# Lyrm7 – Complex III assembly factor LYRM7 in Mesocricetus auratus

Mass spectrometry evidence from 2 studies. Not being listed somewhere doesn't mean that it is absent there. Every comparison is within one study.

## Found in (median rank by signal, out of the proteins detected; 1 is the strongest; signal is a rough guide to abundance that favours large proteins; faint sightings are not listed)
  inferior colliculus  rank 2800 of 5000 (1 study)
  BHK-21 cells  rank 3500 of 7000 (1 study)

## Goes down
  4 °C cold exposure vs 37 °C — hamster BHK-21 fibroblast cells — 1.4× (n=4)